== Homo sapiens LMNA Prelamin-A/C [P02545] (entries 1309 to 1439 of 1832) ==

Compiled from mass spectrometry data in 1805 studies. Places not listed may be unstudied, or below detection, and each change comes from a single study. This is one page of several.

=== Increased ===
ATRA (10 µM, 72 h) vs no ATRA, wild type, in human HL-60 cells: 1.7x (n=2)
PHD2 and GSTP1 double knockout vs control, in human HT29 colorectal cancer cells: 2x (n=3)
50 µM mitragynine (24 h) vs DMSO vehicle, in human HT-29 colorectal adenocarcinoma cells: 1.5x (n=5)
Zika virus infection vs mock, in empty-vector control cells, in human Huh7.5 hepatoma cells transduced with lentivirus: 2.5x (n=4)
day 7 vs day 0 of differentiation, in human imBMEP-A immortalized bone marrow erythroid progenitor cells: 5.4x (n=8)
PHLDA1 silencing vs control shRNA, in human IMR-32 neuroblastoma cells stably transduced with shRNA lentivirus: 2x (n=5)
induced hepatocytes vs iPSCs, both control, in induced hepatocytes differentiated from human iPSCs in culture vs human induced pluripotent stem cells: 2.3x (n=5)
Ngn2-induced neurons (18 days) vs hiPSCs, in human hiPSC-derived Ngn2-induced neurons vs human hiPSCs: 1.6x (n=2)
aneurysm tissue without thrombus vs control aorta, in infrarenal abdominal aorta tissue from human adults: 1.9x (n=5)
JC polyomavirus infection (day 21) vs mock infection, in small extracellular vesicles from the supernatant of human iPSC-derived astrocytes: 2.1x (n=4)
JC polyomavirus infection (day 28) vs mock infection, in small extracellular vesicles from the supernatant of human iPSC-derived astrocytes: 2.5x (n=4)
TNFα and IL-1β stimulation (14 days) vs unstimulated, in small extracellular vesicles from the supernatant of human iPSC-derived astrocytes: 2.2x (n=5)
day 60 vs day 5 of maturation, wild type, in human iPSC-derived cardiomyocytes: 13x (n=3)
day 60 vs day 5 of maturation, cTnC D65A mutant, in human iPSC-derived cardiomyocytes: 18x (n=3)
iPSC-derived endothelial cells (day 21) vs undifferentiated iPSCs, in human iPSC-derived endothelial cells vs human induced pluripotent stem cells: 16x (n=3)
day 17 of differentiation vs day 0, in human induced pluripotent stem cells differentiated into keratinocytes in culture: 12x (n=5)
day 4 of differentiation vs day 0 iPSCs, in human Ff-I01 iPSCs differentiated into hepatocyte-like cells in 2D culture: 3.6x (n=2)
day 7 of differentiation vs day 0 iPSCs, in human Ff-I01 iPSCs differentiated into hepatocyte-like cells in 2D culture: 6.1x (n=3)
day 9 of differentiation vs day 0 iPSCs, in human Ff-I01 iPSCs differentiated into hepatocyte-like cells in 2D culture: 3.9x (n=3)
day 11 of differentiation vs day 0 iPSCs, in human Ff-I01 iPSCs differentiated into hepatocyte-like cells in 2D culture: 2.5x (n=3); this study has 3 more such comparisons
CTL019 CAR-T cells (3 days) vs no CAR-T cells, non-targeting control, in human JeKo-1 mantle cell lymphoma cells with CRISPR activation: 1.5x (n=3)
pitavastatin (24 h) vs DMSO, in BRAF-inhibitor resistant cells, in human K029A melanoma cells: 1.4x (n=3)
chronic BRAF-inhibitor resistant vs parental, both DMSO-treated, in human K029A melanoma cells: 1.8x (n=3)
PMA vs untreated, in SNORD127-inactivated cells, in human K562 cells with SNORD127 gene inactivated: 2.1x (n=3)
PMA vs untreated, in SNORD98-inactivated cells, in human K562 cells with SNORD98 gene inactivated: 2.3x (n=4)
PMA vs untreated, in SNORD91A-inactivated cells, in human K562 cells with SNORD91A gene inactivated: 2.8x (n=4)
HSP90beta knockout vs empty vector, in human K562 cells: 1.5x (n=5)
10-fold excess cysteine vs complete medium (24 h), in human K562 cells: 1.8x (n=4)
T-cell-mediated rejection vs stable graft function control, in formalin-fixed paraffin-embedded kidney transplant biopsies from patients: 2.8x (n=5, technical repeats)
polyomavirus BK nephropathy vs stable graft function control, in formalin-fixed paraffin-embedded kidney transplant biopsies from patients: 3.1x (n=5, technical repeats)
differentiation day 1 (24 h) vs proliferating myoblasts (day -1), in immortalized human KM155C25 skeletal muscle satellite cells: 1.4x (n=3)
differentiation day 2 (48 h) vs proliferating myoblasts (day -1), in immortalized human KM155C25 skeletal muscle satellite cells: 1.5x (n=3)
differentiation day 3 (72 h) vs proliferating myoblasts (day -1), in immortalized human KM155C25 skeletal muscle satellite cells: 1.5x (n=3)
differentiation day 4 (96 h) vs proliferating myoblasts (day -1), in immortalized human KM155C25 skeletal muscle satellite cells: 1.6x (n=3)
hepatocellular carcinoma tumor vs adjacent non-tumorous liver, in immune cell-depleted cell pellets (tumor, hepatocyte and stromal cells) from liver tissue of patients with hepatocellular carcinoma: 1.6x (n=29)
severe alcohol-related hepatitis vs healthy liver, in RIPA-soluble protein fraction of human liver tissue: 1.9x (n=11)
alcohol-related cirrhosis vs healthy liver, in RIPA-soluble protein fraction of human liver tissue: 2.3x (n=11)
compound T (48 h) vs DMSO, in human LNCaP cells: 1.6x (n=3)
CL1-5 cell line vs CL1-0 cell line, in membrane proteins from human lung adenocarcinoma cell lines: 2.6x (n=3)
classical Hodgkin lymphoma cells vs germinal centre B cells, in laser-microdissected cells from FFPE lymph node tissue of a patient with composite lymphoma: 2.5x (n=4, technical repeats)
M1 macrophages vs monocytes, in monocyte-derived myeloid cells from healthy human blood donors vs monocytes from healthy human blood donors: 13x (n=3)
M2 macrophages vs monocytes, in monocyte-derived myeloid cells from healthy human blood donors vs monocytes from healthy human blood donors: 15x (n=3)
stimulation (anti-CD3/CD28, IL-12, IL-18, 18 h) vs IL-2 only, in IL-2 expanded human MAIT cells isolated from blood and cultured: 2.4x (n=4)
palbociclib (7 days) vs DMSO, in serum-free culture medium of human MDA-MB-231 breast cancer cells: 1.4x (n=3)
E14 (1 µM, 18 h) vs DMSO, in human MM.1S multiple myeloma cells: 1.6x (n=4)
PMA (96 h) vs untreated, in human MO3.13 oligodendroglial cell line: 2.1x (n=3)
PMA vs untreated, in human MO3.13 oligodendroglial cell line: 2.4x (n=3)
wild-type COX4I1 cDNA vs empty vector, in mitochondria isolated from COX4I1-knockout human MOLM-13 leukemia cells: 2x (n=3)
100 nM crenolanib vs DMSO control, in extracellular vesicles secreted by human MOLM-14 acute myeloid leukemia cells: 1.7x (n=3)
10 nM crenolanib plus 50 nM HPI-1 vs DMSO control, in extracellular vesicles secreted by human MOLM-14 acute myeloid leukemia cells: 1.6x (n=3)
day 120 vs day 40 in hSYN1::dTomato+ neurons, in hSYN1::dTomato-positive cells FACS-sorted from telencephalic organoids grown from human H9 dual reporter stem cells: 3.6x (n=3)
EZH2 inhibitor vs DMSO, in human OCI-Ly18 diffuse large B cell lymphoma cells: 3.2x (n=4)
pancreatic ductal adenocarcinoma vs normal, in formalin-fixed paraffin-embedded pancreas tissue from people: 1.7x (n=9)
day 59 duct-like organoids vs day 13 pancreatic progenitors, in pancreatic cells differentiated in vitro from human embryonic stem cell line HUES8: 8.2x (n=3)
crenolanib vs PDGFB, in conditioned medium of human pancreatic stellate cells: 1.6x (n=3)
500 nM brequinar (7 days) vs DMSO, in human PaTu-8902 pancreatic cancer cells: 1.4x (n=3)
5 uM brequinar (7 days) vs DMSO, in human PaTu-8902 pancreatic cancer cells: 1.5x (n=3)
5 uM brequinar (24 h) vs DMSO, in human PaTu-8988T pancreatic cancer cells: 1.4x (n=3)
doxycycline-induced EWSR1-FLI1 knockdown vs untreated, in human RD-ES Ewing sarcoma cells with doxycycline-inducible EWSR1-FLI1 shRNA: 2.1x (n=3)
retinoic acid (7 days) vs vehicle, in human SH-SY5Y neuroblastoma cells: 2.3x (n=3)
heterozygous USP7 knockout vs wild type, differentiated, in human SH-SY5Y neuroblastoma cells: 1.6x (n=3)
FT671 vs DMSO, undifferentiated, in human SH-SY5Y neuroblastoma cells: 1.7x (n=3)
retinoic acid then retinoic acid plus TPA in 10% FBS for 6 days vs undifferentiated, in human SH-SY5Y neuroblastoma cells: 2.5x (n=3)
ELX/TEZ/IVA treatment vs baseline before treatment, in sputum of people with cystic fibrosis: 3.7x (n=23)
FB23-2 (8 µM, 24 h) vs DMSO, in patient-derived SU-DIPGXIII diffuse midline glioma cells: 2.6x (n=3)
MZ1-resistant vs parental, in human SUM159 breast cancer cells: 1.8x (n=4)
oxaliplatin vs untreated, both with scramble siRNA, in human SW620 colorectal cancer cells: 1.8x (n=3)
oxaliplatin vs untreated, both with OGT knockdown, in human SW620 colorectal cancer cells: 1.8x (n=3)
semantic dementia vs non-demented controls, in laser-microdissected grey matter of temporal cortex from human post-mortem brain: 2.3x (n=22)
Sertoli cell only syndrome vs obstructive azoospermia with normal spermatogenesis, in formalin-fixed paraffin-embedded testis biopsies from men with azoospermia: 1.5x (n=9)
TNF plus cycloheximide (24 h) vs before treatment, in culture supernatant of human THP-1 cells: 2.2x (n=4)
40 nM bis-HTE-dd-cGAMP for 18 h vs untreated, in human THP-1 monocytic cells: 1.9x (n=4)
PMA-differentiated M0 macrophages vs undifferentiated THP-1 monocytes, in PMA-differentiated human THP-1 macrophages vs human THP-1 cells: 4x (n=3)
prostratin vs untreated, in human U1 promonocytic cells latently infected with HIV-1: 2.5x (n=3)
DON plus prostratin vs untreated, in human U1 promonocytic cells latently infected with HIV-1: 1.4x (n=3)
laminar shear stress vs static, in human umbilical vein endothelial cells (HUVEC) cultured under flow or static conditions: 1.7x (n=4)
laminar vs oscillatory shear stress, in human umbilical vein endothelial cells (HUVEC) cultured under flow or static conditions: 1.7x (n=4)
CKD stage 5 vs healthy controls, in urine of adult people: 3.7x (n=6)
CKD stage 5 vs CKD stage 1, in urine of adult people: 3.4x (n=9)
TA shRNA knockdown vs no knockdown, both with doxycycline for 9 days, in human WaGa Merkel cell carcinoma cells: 1.9x (n=3)
TA shRNA knockdown vs wild type (10 days), in human WaGa Merkel cell carcinoma cells: 1.6x (n=3)

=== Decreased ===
22Rv1 prostate cancer cells vs benign RWPE-1 cells, both in MEM, in human 22Rv1 prostate cancer cells vs human RWPE-1 benign prostate epithelial cells: 3.1x (n=3)
adrenocortical tumour vs normal adrenal tissue, in adrenal gland tissue from children: 1.6x (n=32)
EBV infection (2 days) vs uninfected, in primary B cells isolated from human peripheral blood and cultured: 1.3x (n=3)
EBV infection (4 days) vs uninfected, in primary B cells isolated from human peripheral blood and cultured: 1.5x (n=3)
7 days storage vs immediate processing, citrate tube, in large extracellular vesicles isolated from blood plasma of healthy adults: 8.8x (n=3)
triple-negative breast tumor vs matched adjacent non-tumor tissue, in surgically resected breast tissue from patients with triple-negative breast cancer: 1.7x (n=9)
ERRα shRNA knockdown vs control shRNA, in human Caki-1 clear cell renal carcinoma cells: 1.5x (n=3)
TWS119 (7 µmol/L) vs DMSO, in chronically stimulated human primary CD8+ T cells expanded in culture: 2.3x (n=3)
day 25 vs day 0 of differentiation, in human cerebral organoids derived from stem cells: 1.5x (n=4)
day 43 vs day 0 of differentiation, in human cerebral organoids derived from stem cells: 1.7x (n=4)
day 70 vs day 0 of differentiation, in human cerebral organoids derived from stem cells: 1.7x (n=4)
day 120 vs day 0 of differentiation, in human cerebral organoids derived from stem cells: 1.5x (n=4)
96 h after BCR stimulation vs before stimulation, in primary chronic lymphocytic leukemia B cells from peripheral blood of patients, cultured ex vivo: 1.8x (n=6)
cortical organoids (IDMA medium) vs undifferentiated iPSCs, in 10-week cortical organoids differentiated from human induced pluripotent stem cells vs human induced pluripotent stem cells (UCLiOO017-A-1 line): 5.6x (n=3)
cortical organoids (BrainPhys medium) vs undifferentiated iPSCs, in 10-week cortical organoids differentiated from human induced pluripotent stem cells vs human induced pluripotent stem cells (UCLiOO017-A-1 line): 3.4x (n=3)
doxycycline-induced anti-PRSS35 shRNA vs anti-PRSS35 shRNA without doxycycline (DMSO), in extracellular matrix purified from cultured human dermal fibroblasts with inducible shRNA, treated with sorbitol: 1.8x (n=3)
14 days of differentiation (PBS) vs undifferentiated, in human neural stem cells differentiated in culture for 14 days vs human neural stem cells in culture: 4.8x (n=3)
invasive carcinoma vs FOXJ1-negative epithelium, in laser-microdissected epithelial cells from human fallopian tube lesions and high-grade serous carcinoma: 2.1x (n=6)
gefitinib-resistant HCC827/GR vs parental HCC827, in human HCC827 lung adenocarcinoma cells: 1.6x (n=3)
BRG1 knockout after 8 months vs early time point, in human HCT116 colorectal cancer cells: 1.6x (n=2)
Httex1 72Q vs Httex1 16Q, in urea-soluble insoluble fraction of human HEK293 cells transfected with huntingtin exon 1 constructs: 2.6x (n=3)
Httex1 72Q-GFP vs GFP alone, in urea-soluble insoluble fraction of human HEK293 cells transfected with huntingtin exon 1 constructs: 2.1x (n=3)
fludarabine-resistant vs sensitive cells, both with DMSO, in human HG-3 chronic lymphocytic leukaemia cells, fludarabine-resistance model 3 (doubling exposure): 1.8x (n=4)
day 2 vs day 0 of neuronal differentiation, in H9 human embryonic stem cells differentiating into induced neurons by NGN2 induction: 1.5x (n=2)
day 4 vs day 0 of neuronal differentiation, in H9 human embryonic stem cells differentiating into induced neurons by NGN2 induction: 1.5x (n=2)
day 6 vs day 0 of neuronal differentiation, in H9 human embryonic stem cells differentiating into induced neurons by NGN2 induction: 1.6x (n=2)
day 8 vs day 0 of neuronal differentiation, in H9 human embryonic stem cells differentiating into induced neurons by NGN2 induction: 1.6x (n=2); this study has 2 more such comparisons
9 days of differentiation vs undifferentiated iPSCs, in human iPSC-derived NGN2-induced glial-free excitatory neurons (igNeurons) differentiated from iPSCs: 9.4x (n=3)
day 40 neurons vs undifferentiated iPSCs, in human iPSC-derived NGN2-induced glial-free excitatory neurons (igNeurons) differentiated from iPSCs: 2.7x (n=3)
day 14 of neuronal induction vs undifferentiated iPSCs, in human iPSC-derived cells carrying doxycycline-inducible NGN2, cultured feeder-free: 3x (n=3)
iPSC 201B7 vs parental dermal fibroblasts, in human induced pluripotent stem cells 201B7 vs human dermal fibroblasts HDF1388 in culture: 39x (n=3)
day 3 of neuronal differentiation vs undifferentiated iPSCs, in human KOLF2.1J iPSCs differentiated into neurons in culture: 2.8x (n=5)
day 7 of neuronal differentiation vs undifferentiated iPSCs, in human KOLF2.1J iPSCs differentiated into neurons in culture: 3.6x (n=5)
day 10 of neuronal differentiation vs undifferentiated iPSCs, in human KOLF2.1J iPSCs differentiated into neurons in culture: 5.4x (n=5)
day 14 of neuronal differentiation vs undifferentiated iPSCs, in human KOLF2.1J iPSCs differentiated into neurons in culture: 6.2x (n=5); this study has 2 more such comparisons
basal-out suspension culture vs Matrigel culture, both in differentiation medium for 6 days, in human jejunal enteroids derived from adult stem cells: 1.6x (n=4)
pitavastatin plus GGPP vs pitavastatin alone, in BRAF-inhibitor resistant cells, in human K029A melanoma cells: 1.3x (n=3)
MYLIP knockdown vs non-targeting control, in lysosomes isolated by Lyso-IP from human K562 CRISPRi cells (total lysosomal extract): 1.6x (n=3)
ATP6V1E1 knockdown vs non-targeting control, in lysosomes isolated by Lyso-IP from human K562 CRISPRi cells (total lysosomal extract): 2.2x (n=3)
imatinib-resistant ImR vs parental K562, both drug-free, in human K562 chronic myeloid leukemia cells and their imatinib-resistant derivative ImR: 1.6x (n=4)
chromophobe renal cell carcinoma tumour vs adjacent healthy kidney tissue, in adjacent non-tumour kidney tissue from patients with chromophobe renal cell carcinoma: 1.7x (n=10)
day 34 vs day 22 of differentiation, in kidney organoids differentiated from human induced pluripotent stem cells: 1.5x (n=3)
LNCaP prostate cancer cells vs benign RWPE-1 cells, both in MEM, in human LNCaP prostate cancer cells vs human RWPE-1 benign prostate epithelial cells: 7.4x (n=3)
day 15 of differentiation vs day 0, wild type, in human LUHMES cells differentiated towards neurons in culture: 6.6x (n=3)
fibrotic honeycomb airways vs non-fibrotic control airways, in airway cells laser-microdissected from human lung tissue sections: 1.9x (n=6)
large cell neuroendocrine carcinoma vs adenocarcinoma, in early-stage non-small cell lung cancer tumours: 1.4x (n=10)
tamoxifen-resistant (TAMR) vs parental, both serum-starved and unstimulated, in human MCF7 breast cancer cells: 1.7x (n=3)
tamoxifen-resistant (TAMR) cells with 4-hydroxytamoxifen vs parental cells in normal medium, in human MCF7 breast cancer cells: 2.1x (n=3)
formalin-fixed paraffin-embedded vs fresh frozen preservation, in WHO grade I meningioma tumour tissue from patients: 2x (n=8)
COX4I1 sgRNA vs control sgRNA, in mitochondria isolated from human MOLM-13 Cas9-expressing leukemia cells: 1.5x (n=3)